Fndc1 Fibronectin type III domain-containing protein 1, Mus musculus

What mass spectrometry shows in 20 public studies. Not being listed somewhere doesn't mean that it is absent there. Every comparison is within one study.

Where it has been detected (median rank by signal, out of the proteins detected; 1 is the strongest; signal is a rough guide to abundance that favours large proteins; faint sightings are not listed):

* tendon  no. 14 of 2300 (1 study)
* aortic arch  no. 690 of 1700 (1 study)
* nucleus pulposus  no. 1400 of 4300 (1 study)
* skin  no. 1400 of 2700 (3 studies, 1400 to 5300)
* forepaw  no. 1700 of 3500 (1 study)
* subcutaneous white adipose tissue  no. 2400 of 6100 (1 study)
* thoracic aorta  no. 2800 of 7900 (1 study)
* aorta  no. 2200 of 4600 (2 studies, 1700 to 2700)
* skeletal muscle  no. 2400 of 3700 (3 studies, 1800 to 3000)
* soleus muscle  no. 3200 of 5100 (2 studies, 3200 to 3300)
* adipose tissue  no. 3800 of 6500 (1 study)
* stomach  no. 4600 of 8000 (2 studies, 4500 to 4700)

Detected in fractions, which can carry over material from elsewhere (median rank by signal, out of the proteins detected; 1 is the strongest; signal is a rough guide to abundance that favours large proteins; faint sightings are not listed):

* MC3T3-E1 osteoblasts, extracellular vesicles  no. 40 of 650 (1 study)
* C2C12 myotubes, culture medium  no. 130 of 1200 (1 study)
* tail tendon, soluble fraction  no. 760 of 2600 (1 study)

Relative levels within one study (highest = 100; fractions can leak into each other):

* subcutaneous white adipose tissue 100, skeletal muscle 85, stomach 24, gonadal adipose tissue 19, down to lung 16

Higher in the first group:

* Tmed6 knockdown vs control [mouse MIN6 pancreatic beta-cells]: 2.6-fold (n=4)
* old vs young [back skin of mice]: 1.8-fold (n=4)